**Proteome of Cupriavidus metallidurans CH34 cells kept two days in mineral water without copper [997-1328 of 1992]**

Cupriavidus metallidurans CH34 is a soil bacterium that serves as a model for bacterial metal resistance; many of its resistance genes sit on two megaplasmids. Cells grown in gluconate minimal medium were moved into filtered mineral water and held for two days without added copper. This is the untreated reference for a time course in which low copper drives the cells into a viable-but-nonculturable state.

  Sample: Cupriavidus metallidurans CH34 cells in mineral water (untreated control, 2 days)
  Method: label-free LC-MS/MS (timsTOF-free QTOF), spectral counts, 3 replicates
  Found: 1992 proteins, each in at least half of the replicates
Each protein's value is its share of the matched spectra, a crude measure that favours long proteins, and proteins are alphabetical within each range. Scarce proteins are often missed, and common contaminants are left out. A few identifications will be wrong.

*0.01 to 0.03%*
  acpP Acyl carrier protein [Q1LKM2]
  acrC Cation/multidrug efflux system outer membrane porin [Q1LMP2]
  aidB Isovaleryl CoA dehydrogenase [Q1LS29]
  amn AMP nucleosidase [Q1LAT2]
  ampC Beta-lactamase [Q1LMH1]
  argAB Amino-acid acetyltransferase [Q1LLM7]
  aroE Shikimate dehydrogenase (NADP(+)) [Q1LIV0]
  atpE ATP synthase subunit c [Q1LHK5]
  bcsE Probable protease involved in cellulose biosynthesis [Q1LL44]
  bcsG Putative endoglucanase involved in cellulose biosynthesis [Q1LL40]
  bglX Beta-D-glucoside glucohydrolase, periplasmic [Q1LG63]
  bioA Adenosylmethionine-8-amino-7-oxononanoate aminotransferase [Q1LS76]
  boxB Benzoyl-CoA oxygenase component B [Q1LP19]
  btuF Vitamin B12 transporter subunit: periplasmic-binding component of ABC superfamily Cobalamin-binding protein (BtuF) [Q1LJM1]
  btuR Corrinoid adenosyltransferase [Q1LJL7]
  bugT Extra-cytoplasmic solute receptor [Q1LD53]
  catC2 Muconolactone Delta-isomerase [Q1LE87]
  cbbT1 Transketolase [Q1LN80]
  clpA ATPase and specificity subunit of ClpA-ClpP ATP-dependent serine protease, chaperone activity [Q1LJB1]
  cobD Cobalamin biosynthesis protein CobD [Q1LK71]
  cobT Nicotinate-nucleotide--dimethylbenzimidazole phosphoribosyltransferase [Q1LJL8]
  cobU Bifunctional adenosylcobalamin biosynthesis protein [Q1LJM4]
  copA1 CopA multi-Cu(II) oxidase involved in Cu(II)/Cu(I) resistance [Q58AD6]
  coxG Carbon monoxide dehydrogenase accessory protein [Q1LRI0]
  cyaY Iron-sulfur cluster assembly protein CyaY [Q1LI79]
  cybB Cytochrome b561 [Q1LML1]
  czcA Cobalt-zinc-cadmium resistance protein CzcA [P13511]
  czcB Cobalt-zinc-cadmium resistance protein CzcB [P13510]
  def Peptide deformylase [Q1LHD9]
  dld D-Lactate dehydrogenase (Cytochrome) [Q1LJ79]
  dmf Peptide deformylase [Q1LNG4]
  dsbD Thiol:disulfide interchange protein DsbD [Q1LI66]
  dxr 1-deoxy-D-xylulose 5-phosphate reductoisomerase [Q1LNF2]
  exbB2 Biopolymer transport channel protein [Q1LR03]
  fabA Beta-hydroxyacyl-(Acyl-carrier-protein) dehydratase, FabA/FabZ [Q1LEP8]
  fahA Fumarylacetoacetase [Q1LF36]
  fdxA Ferredoxin [Q1LKJ8]
  fieF Cation Diffusion Factor, metal efflux system component [Q1LHU8]
  folA Dihydrofolate reductase [Q1LK80]
  folB Dihydroneopterin aldolase [Q1LS07]
  ftsK DNA segregation ATPase ftsk/spoIIIE protein [Q1LQK5]
  ftsY Signal recognition particle receptor FtsY [Q1LRQ9]
  glcD Glycolate oxidase subunit, FAD-linked [Q1LJ77]
  glcE Glycolate oxidase FAD binding subunit [Q1LJ75]
  glk Glucokinase [Q1LB18]
  glmU Bifunctional protein GlmU [Q1LS04]
  glpK Glycerol kinase [Q1LL59]
  gltK Glutamate and aspartate transporter subunit membrane component of ABC superfamily [Q1LRD9]
  gmhB D,D-heptose 1,7-bisphosphate phosphatase [Q1LR95]
  gmk Guanylate kinase [Q1LQ34]
  gpsA Glycerol-3-phosphate dehydrogenase [NAD(P)+] [Q1LRT5]
  gspL General secretion pathway protein L [Q1LHW5]
  gst-1 Glutathione S-transferase [Q1LJ46]
  h Glutathione S-transferase [Q1LKD5]
  hemF Oxygen-dependent coproporphyrinogen-III oxidase [Q1LQA7]
  hflX GTPase HflX [Q1LLJ7]
  hisH Imidazole glycerol phosphate synthase subunit HisH [Q1LIB0]
  hmvC Heavy metal cation tricomponent efflux outer membrane porin HmvC (CzcC-like) [Q1LGM0]
  hyi1 Hydroxypyruvate isomerase [Q1LMA8]
  hypA Hydrogenase maturation factor HypA [Q1LN58]
  ihfB Integration host factor subunit beta [Q1LQG7]
  iorA Isoquinoline 1-oxidoreductase subunit alpha [Q1LQU6]
  ispB Octaprenyl diphosphate synthase [Q1LIP7]
  ispF 2-C-methyl-D-erythritol 2,4-cyclodiphosphate synthase [Q1LLZ4]
  ispG 4-hydroxy-3-methylbut-2-en-1-yl diphosphate synthase (flavodoxin) [Q1LLJ1]
  kbl 2-amino-3-ketobutyrate coenzyme A ligase [Q1LDV9]
  lapB Lipopolysaccharide assembly protein B [Q1LQG5]
  ldh L-Lactate dehydrogenase [Q1LQY1]
  lepA Elongation factor 4 [Q1LKM8]
  livM5 ABC-type transporter, permease component [Q1LHI8]
  lolB Outer-membrane lipoprotein LolB [Q1LRP9]
  lpxB Lipid-A-disaccharide synthase [Q1LNE5]
  lpxK Tetraacyldisaccharide 4'-kinase [Q1LR05]
  metN Methionine import ATP-binding protein MetN [Q1LQF6]
  mmfD Secreted protein (Tn6048) [Q1LDD4]
  mnmE tRNA modification GTPase MnmE [Q1LH94]
  moaC Cyclic pyranopterin monophosphate synthase [Q1LR54]
  mobB Molybdopterin-guanine dinucleotide biosynthesis protein B [Q1LRF8]
  modE DNA-binding transcriptional dual regulator [Q1LQX3]
  msrA Peptide methionine sulfoxide reductase MsrA [Q1LEK7]
  msrB Peptide methionine sulfoxide reductase MsrB [Q1LM82]
  murG UDP-N-acetylglucosamine--N-acetylmuramyl-(pentapeptide) pyrophosphoryl-undecaprenol N-acetylglucosamine transferase [Q1LIM6]
  nadA Quinolinate synthase A [Q1LJC9]
  nadC Quinolinate phosphoribosyltransferase [decarboxylating] [Q1LJD0]
  nadE Glutamine-dependent NAD(+) synthetase [Q1LQL0]
  nadK NAD kinase [Q1LPP1]
  ndh FAD-dependent pyridine nucleotide-disulphide oxidoreductase [Q1LK26]
  nhoA Arylamine N-acetyltransferase [Q1LE20]
  nlpD Putative peptidase, M23B subfamily [Q1LPK3]
  nnrD Bifunctional NAD(P)H-hydrate repair enzyme [Q1LM69]
  nosZ Nitrous-oxide reductase [Q1LDJ7]
  nuoA NADH-quinone oxidoreductase subunit A [Q1LPW3]
  nuoH NADH-quinone oxidoreductase subunit H [Q1LPV6]
  nusB Transcription antitermination protein NusB [Q1LJV8]
  otsA Trehalose-6-phosphate synthase [Q1LRI3]
  paaG Acyl-CoA hydratase [Q1LPR7]
  panC Pantothenate synthetase [Q1LJM9]
  panE 2-dehydropantoate 2-reductase [Q1LB47]
  parB Exonuclease involved in chromosome partitioning ParB [Q1LHK1]
  pcaD 3-oxoadipate enol-lactonase [Q1LG42]
  pckG Phosphoenolpyruvate carboxykinase [Q1LHC7]
  pdhB Putative oxidoreductase (Puryvate dehydrogenase E1 component, beta subunit) [Q1LFS6]
  pgi Glucose-6-phosphate isomerase [Q1LM68]
  phcR Histidine kinase [Q1LJ53]
  phhB Putative pterin-4-alpha-carbinolamine dehydratase [Q1LHH0]
  pilF Type IV pilus biogenesis protein PilF [Q1LLI9]
  pilN Tfp pilus assembly protein PilN [Q1LI83]
  pilO Type IV pilus assembly protein PilO [Q1LI84]
  pilP Type IV pilus assembly protein PilP [Q1LI85]
  pldB Lysophospholipase [Q1LHI2]
  plsX Phosphate acyltransferase [Q1LKL8]
  ppd Phosphonopyruvate decarboxylase [Q1LMD8]
  prfC Peptide chain release factor 3 [Q1LB09]
  prmB 50S ribosomal protein L3 glutamine methyltransferase [Q1LNH4]
  psd Phosphatidylserine decarboxylase proenzyme [Q1LFU3]
  ptpS 6-carboxy-5,6,7,8-tetrahydropterin synthase [Q1LN21]
  ptxD Phosphonate dehydrogenase (NAD-dependent phosphite dehydrogenase) [Q1LJ11]
  qseB DNA-binding response regulator in two-component regulatory system with QseC [Q1LDT5]
  rbfA Ribosome-binding factor A [Q1LLR7]
  rbn UPF0761 membrane protein Rmet_1131 [Q1LPA9]
  recR Recombination protein RecR [Q1LLH0]
  rfaF ADP-heptose:LPS heptosyltransferase II [Q1LR49]
  rfbD dTDP-4-dehydrorhamnose reductase [Q1LJR9]
  rhlE RNA helicase [Q1LK67]
  rhsA Rhs-related transmembrane protein [Q1L9Q4]
  ribA GTP cyclohydrolase-2 [Q1LRZ6]
  rimM Ribosome maturation factor RimM [Q1LQE1]
  rlmB 23S rRNA (guanosine-2'-O-)-methyltransferase RlmB [Q1LLK6]
  Rmet_0005 Putative metal-dependent amidohydrolase (TAT secreted) [Q1LSI5]
  Rmet_0019 Putative beta-lactamase-like protein [Q1LSH1]
  Rmet_0056 DUF484 family protein [Q1LSD4]
  Rmet_0095 DUF1840 domain-containing protein [Q1LS95]
  Rmet_0097 SPOR domain-containing protein [Q1LS93]
  Rmet_0101 Putative metallo-beta-lactamase superfamily protein [Q1LS89]
  Rmet_0108 Acyl-CoA dehydrogenase, short-chain specific [Q1LS82]
  Rmet_0147 Peptidase family M48 [Q1LS43]
  Rmet_0181 Class I SAM-dependent methyltransferase [Q1LS09]
  Rmet_0192 Putative type-4 fimbrial biogenesis pilY1-related protein [Q1LRZ8]
  Rmet_0223 Putative SAM-dependent methyltransferase [Q1LRW7]
  Rmet_0226 Putative hydrolase of the alpha/beta superfamily [Q1LRW4]
  Rmet_0267 SURF1-like protein [Q1LRS3]
  Rmet_0297 Nucleotide-binding protein Rmet_0297 [Q1LRP3]
  Rmet_0306 LPS export ABC transporter periplasmic protein LptC [Q1LRN4]
  Rmet_0336 Putative regulatory protein, IclR family [Q1LRK4]
  Rmet_0338 Beta-lactamase-like protein [Q1LRK2]
  Rmet_0435 Predicted phosphotransferase to Ser/Thr protein kinases [Q1LRA5]
  Rmet_0507 Threonylcarbamoyl-AMP synthase [Q1LR33]
  Rmet_0540 Putative regulatory protein, TetR family [Q1LR00]
  Rmet_0578 ABC_trans_aux domain-containing protein [Q1LQW2]
  Rmet_0603 Putative integral membrane sensor protein [Q1LQT7]
  Rmet_0610 Acyl-CoA synthetase (AMP-forming)/AMP-acid ligase II [Q1LQT0]
  Rmet_0663 TPM_phosphatase domain-containing protein [Q1LQM7]
  Rmet_0698 Putative hemolysin-related protein [Q1LQJ2]
  Rmet_0706 DUF1854 domain-containing protein [Q1LQI4]
  Rmet_0743 Transcriptional regulator, LysR-family [Q1LQE7]
  Rmet_0756 Glycosyltransferase involved in cell wall biogenesis [Q1LQD4]
  Rmet_0758 Alkylhydroperoxidase AhpD core:Uncharacterized peroxidase-related protein [Q1LQD2]
  Rmet_0798 Putative Pirin-related protein [Q1LQ92]
  Rmet_0826 Putative transmembrane protein putative transporter, APC superfamily [Q1LQ64]
  Rmet_0849 Rick_17kDa_Anti domain-containing protein [Q1LQ41]
  Rmet_0862 Uncharacterized protein [Q1LQ28]
  Rmet_0869 FAD dependent oxidoreductase [Q1LQ21]
  Rmet_0871 Methyltranfer_dom domain-containing protein [Q1LQ19]
  Rmet_0877 DUF4136 domain-containing protein [Q1LQ13]
  Rmet_0890 Adenine deaminase [Q1LQ00]
  Rmet_0895 Putative ABC-type tungstate transport system, permease component [Q1LPZ5]
  Rmet_0969 Transcriptional regulator, LysR-family [Q1LPS1]
  Rmet_0988 Cytochrome c553 [Q1LPQ2]
  Rmet_1016 Transcriptional regulator, TetR/AcrR-family [Q1LPM4]
  Rmet_1047 CP_ATPgrasp_1 domain-containing protein [Q1LPJ3]
  Rmet_1063 Ferredoxin--NADP reductase 1 [Q1LPH7]
  Rmet_1066 Zn-dependent membrane-bound protease, M50 family [Q1LPH4]
  Rmet_1133 Alpha/beta hydrolase fold:Thioesterase [Q1LPA7]
  Rmet_1198 Putative 20S proteasome, A and B subunits [Q1LP42]
  Rmet_1222 Enoyl-CoA hydratase/isomerase [Q1LP18]
  Rmet_1392 DUF1857 family protein [Q1LNK1]
  Rmet_1462 Putative membrane protein [Q1LND1]
  Rmet_1599 Cytochrome c, class I [Q1LMZ4]
  Rmet_1636 Acetolactate synthase large subunit [Q1LMV7]
  Rmet_1641 Cyclase family protein [Q1LMV2]
  Rmet_1709 AI-2E family transporter [Q1LMN6]
  Rmet_1777 Putative Na/Pi cotransporter II-related [Q1LMH0]
  Rmet_1791 Efflux transporter, RND family, MFP subunit [Q1LMF6]
  Rmet_1798 Activator of Hsp90 ATPase homologue 1/2-like C-terminal domain-containing protein [Q1LME9]
  Rmet_1840 Nucleoside-diphosphate-sugar epimerase [Q1LMA7]
  Rmet_1871 Putative transcription regulator (MarR family) [Q1LM76]
  Rmet_1874 TRAP-type transporter, periplasmic component / DctP analogue [Q1LM73]
  Rmet_1945 Amidase, hydantoinase/carbamoylase (Family) [Q1LM02]
  Rmet_2064 Putative competence-damage protein [Q1LLN3]
  Rmet_2071 Probable Fe(2+)-trafficking protein [Q1LLM6]
  Rmet_2119 NADPH:quinone oxidoreductase [Q1LLH8]
  Rmet_2124 Hydroxymethylglutaryl-CoA lyase [Q1LLH3]
  Rmet_2128 Nucleoid-associated protein Rmet_2128 [Q1LLG9]
  Rmet_2163 HTH cro/C1-type domain-containing protein [Q1LLD4]
  Rmet_2242 Uncharacterized protein [Q1LL55]
  Rmet_2448 LUD_dom domain-containing protein [Q1LKK1]
  Rmet_2450 Uncharacterized protein [Q1LKJ9]
  Rmet_2498 Tetratricopeptide repeat protein [Q1LKF1]
  Rmet_2580 Putative DNA-binding transcriptional regulator (LysR-type) [Q1LK69]
  Rmet_2608 GatB/YqeY domain-containing protein [Q1LK41]
  Rmet_2668 AAA domain-containing protein [Q1LJY5]
  Rmet_2696 Aminotransferase [Q1LJV7]
  Rmet_2711 Type I secretion outer membrane efflux protein (TolC-like) [Q1LJU2]
  Rmet_2752 Tripartite ATP-independent C4-dicarboxylate transport system, DctQ subunit (Small permease component) [Q1LJQ1]
  Rmet_2764 4Fe-4S ferredoxin, iron-sulfur binding protein [Q1LJN9]
  Rmet_2890 Putative glyoxalase (Bleomycin resistance protein), dioxygenase superfamily [Q1LJB3]
  Rmet_2948 L-carnitine dehydratase/bile acid-inducible protein F [Q1LJ55]
  Rmet_2954 Uncharacterized YceI-like periplasmic protein [Q1LJ49]
  Rmet_2966 Response regulator containing an atypical phosphorylation pocket [Q1LJ37]
  Rmet_3 Bifunctional protein: Zn-dependent hydrolase including glyoxylases (N-terminal) and Rhodanese-related sulfurtransferase (C-terminal) [Q1LHM0]
  Rmet_3017 Ferric reductase, Oxidoreductase FAD/NAD(P)-binding protein [Q1LIY6]
  Rmet_3041 Metallohydrolase [Q1LIW3]
  Rmet_3043 Uncharacterized protein [Q1LIW1]
  Rmet_3049 Competence/damage-induced protein, CinA-like protein [Q1LIV5]
  Rmet_3151 Molybdopterin oxidoreductase [Q1LIK3]
  Rmet_3207 Aldehyde dehydrogenase (NAD(+)) [Q1LIE7]
  Rmet_3232 GTP cyclohydrolase 1 type 2 homolog [Q1LIC2]
  Rmet_3446 Transcriptional regulator, LysR-family [Q1LHQ8]
  Rmet_3453 Metalloprotease [Q1LHQ1]
  Rmet_3471 Uncharacterized protein [Q1LHN3]
  Rmet_3485 Putative glutamate--cysteine ligase 2 [Q1LHL9]
  Rmet_3537 Putative histone-lysine N-methyltransferase [Q1LHG7]
  Rmet_3561 DUF4390 domain-containing protein [Q1LHE3]
  Rmet_3608 Transcriptional regulator, TetR-family [Q1LH96]
  Rmet_3611 CHAD domain-containing protein [Q1LH93]
  Rmet_3616 Osmotically inducible protein (OsmC-like) [Q1LH88]
  Rmet_3668 3-oxoacid CoA-transferase, subunit B [Q1LH36]
  Rmet_3670 Short-chain dehydrogenase/reductase SDR [Q1LH34]
  Rmet_3673 Transcriptional regulator, PadR-like family [Q1LH31]
  Rmet_3716 Flavodoxin [Q1LGY8]
  Rmet_3726 WHy domain-containing protein [Q1LGX8]
  Rmet_3730 FUSC family protein [Q1LGX4]
  Rmet_3827 DUF938 domain-containing protein [Q1LGM9]
  Rmet_3828 Metal-dependent phosphohydrolase, HD subdomain protein [Q1LGM8]
  Rmet_3902 Putative short-chain dehydrogenase [Q1LGF6]
  Rmet_3906 SpoVR family protein [Q1LGF2]
  Rmet_3937 Putative transcriptional regulator [Q1LGC1]
  Rmet_3946 DUF3300 domain-containing protein [Q1LGB2]
  Rmet_3967 Putative response regulator of a two-component system [Q1LG91]
  Rmet_3974 Putative diguanylate cyclase/phosphodiesterase [Q1LG84]
  Rmet_4006 Uncharacterized protein [Q1LG52]
  Rmet_4196 2-hydroxychromene-2-carboxylate isomerase [Q1LFL3]
  Rmet_4357 Transcriptional regulator, HTH GntR [Q1LF54]
  Rmet_4484 Bifunctional deaminase-reductase-like protein [Q1LES7]
  Rmet_4510 Membrane fusion protein of efflux pump HlyD family [Q1LEQ1]
  Rmet_4591 Formyltransferase [Q1LEH3]
  Rmet_4690 Putative esterase of the alpha-beta hydrolase superfamily, Patatin-like phospholipase domain protein [Q1LE74]
  Rmet_4747 CREA signal peptide protein [Q1LE17]
  Rmet_4748 Thioesterase superfamily [Q1LE16]
  Rmet_4858 DUF465 domain-containing protein [Q1LDQ6]
  Rmet_4944 BON domain-containing protein [Q1LDH0]
  Rmet_4957 AB hydrolase-1 domain-containing protein [Q1LDF7]
  Rmet_5267 Putative alpha/beta hydrolase putative prolyl aminopeptidase [Q1LCK0]
  Rmet_5308 zf-TFIIB domain-containing protein [Q1LCF9]
  Rmet_5336 Adenosine specific kinase [Q1LCD1]
  Rmet_5355 DUF2950 domain-containing protein [Q1LCB2]
  Rmet_5406 Uncharacterized protein [Q1LC61]
  Rmet_5531 Putative transcriptional regulator, GntR-family (HTH) [Q1LBT6]
  Rmet_5532 Putative transcriptional regulator, GntR-family (HTH) [Q1LBT5]
  Rmet_5562 Histone-like nucleoid-structuring protein H-NS [Q1LBQ5]
  Rmet_5578 PepSY domain-containing protein [Q1LBN9]
  Rmet_5596 Putative outer membrane lytic transglycosylase MltA-interacting MipA [Q1LBM1]
  Rmet_5638 DUF4198 domain-containing protein [Q1LBH9]
  Rmet_5743 AMP-dependent synthetase and ligase, putative acetate-CoA ligase [Q1LB74]
  Rmet_5768 AMP-dependent synthetase and ligase putative o-succinylbenzoate-CoA ligase [Q1LB49]
  Rmet_5780 VIT family protein [Q1LB37]
  Rmet_5925 3-dmu-9_3-mt domain-containing protein [Q1LAP2]
  Rmet_5929 GlsB/YeaQ/YmgE family stress response membrane protein [Q1LAN8]
  Rmet_5933 DUF3047 domain-containing protein [Q1LAN4]
  Rmet_5989 Cytochrome c, mono-and diheme variants [Q1LAH8]
  Rmet_6339 Cupin 2 conserved barrel domain protein (0rf25) [Q1L9H8]
  Rmet_6340 Chlorite dismutase [Q1L9H7]
  Rmet_6396 Uncharacterized protein [D3DYJ6]
  Rmet_6408 Putative rhodanese-related sulfurtransferase [D3DXK6]
  rnc Ribonuclease 3 [Q1LKN1]
  rpmA Large ribosomal subunit protein bL27 [Q1LIP9]
  rpoN RNA polymerase sigma-54 factor [Q1LRN7]
  rpoS RNA polymerase sigma factor RpoS [Q1LLI2]
  rpoX Sigma 54 modulation protein, ribosome-associated [Q1LRN8]
  rpoZ DNA-directed RNA polymerase subunit omega [Q1LQ33]
  rseA Anti-sigma factor, negative regulator of sigma24 activity [Q1LKM5]
  rsgA Small ribosomal subunit biogenesis GTPase RsgA [Q1LK73]
  rsmH Ribosomal RNA small subunit methyltransferase H [Q1LIL8]
  sco2 Cytochrome oxidase assembly protein, Sco1/SenC family [Q1LRR9]
  serB O-phosphoserine phosphohydrolase [Q1LNM5]
  serB2 Phosphoserine phosphatase [Q1LJ90]
  serC Phosphoserine aminotransferase [Q1LQH5]
  silC SilC, OMP component, silver resistance, three components proton antiporter efflux system [Q58AF2]
  sspB ClpXP protease specificity-enhancing factor [Q1LIC8]
  tdcB Putative threonine dehydratase [Q1LDT9]
  thiE Thiamine monophosphate synthase [Q1LS24]
  thrB Homoserine kinase [Q1LK22]
  tiaE 2-keto-D-gluconate reductase (Glyoxalate reductase) (2-ketoaldonate reductase) [Q1LKK3]
  tmk Thymidylate kinase [Q1LMB9]
  trpC Indole-3-glycerol phosphate synthase [Q1LIH3]
  trpD Anthranilate phosphoribosyltransferase [Q1LIH4]
  tsaC Alcohol dehydrogenase [Q1LQL5]
  tsaD tRNA N6-adenosine threonylcarbamoyltransferase [Q1LK37]
  tyrA Prephenate dehydrogenase [Q1LQH2]
  ugpQ Glycerophosphodiester phosphodiesterase, cytosolic [Q1LLP6]
  uvrD DNA helicase [Q1LK20]
  vsrB Histidine kinase [Q1LJC2]
  yadG Putative transporter subunit: ATP-binding component of ABC superfamily [Q1LIA1]
  yaeL Zinc metalloprotease [Q1LNF1]
  ybbA Putative transporter, ATP-binding component (ABC superfamily) [Q1LM67]
  ybcJ Putative RNA-binding protein [Q1LQ73]
  ybdL Methionine aminotransferase, PLP-dependent [Q1LPR4]
  ydiU Protein nucleotidyltransferase YdiU [Q1LM83]
  yejA ABC superfamily transporter subunit (Periplasmic-binding component) [Q1LLF1]
  yflS Anion transporter [Q1LFA7]
  yjgR Putative ATPase [Q1LQA4]
  ykgE Putative hydroxyacid oxidoreductase (Fe-S centre) [Q1LP34]
  yrbF Toluene transporter subunit: ATP-binding component of ABC superfamily [Q1LI95]

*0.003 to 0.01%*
  gltP2 Dicarboxylate/amino acid:cation (Na+ or H+) symporter, DAACS family [Q1LPB8]
  macA Maleylacetate reductase [Q1LD51]
  merR Mercuric resistance operon regulatory protein [Q1L9H3]
  ompB Histidine kinase [Q1LLZ9]
  proB Glutamate 5-kinase [Q1LIQ1]
  rimP Ribosome maturation factor RimP [Q1LLR4]
  Rmet_0110 HAD-superfamily hydrolase, subfamily IA [Q1LS80]
  Rmet_0339 Monooxygenase, FAD-binding:FAD dependent oxidoreductase [Q1LRK1]
  Rmet_0518 Cys-tRNA(Pro)/Cys-tRNA(Cys) deacylase [Q1LR22]
  Rmet_1594 DoxX family protein [Q1LMZ9]
  Rmet_1968 Xcc1710-like domain-containing protein [Q1LLX9]
  Rmet_2035 Putative transcriptional regulator (ScpB/YpuH-like) [Q1LLR2]
  Rmet_2207 Methyltransferase-like protein [Q1LL90]
  Rmet_2628 Transmembrane protein [Q1LK21]
  Rmet_3667 3-oxoacid CoA-transferase, subunit A [Q1LH37]
  Rmet_5386 Lipoprotein [Q1LC81]
  Rmet_5438 AMP-dependent synthetase and ligase [Q1LC29]
  rpmI Large ribosomal subunit protein bL35 [Q1LP78]
  ureC Urease subunit alpha [Q1LPS9]